Arabidopsis thaliana At4g27595 WEB family protein At4g27595, chloroplastic

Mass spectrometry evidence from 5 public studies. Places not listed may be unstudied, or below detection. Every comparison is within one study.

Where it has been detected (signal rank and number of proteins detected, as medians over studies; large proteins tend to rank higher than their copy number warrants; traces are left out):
- whole plant: #4100 of 7600 (2 studies, 2300 to 5800)
- seedling: #4200 of 6100 (3 studies, 2200 to 4700)

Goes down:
- Arabidopsis thaliana plants; carbon starvation vs control with carbon, in atg5 knockout: 2-fold (n=4)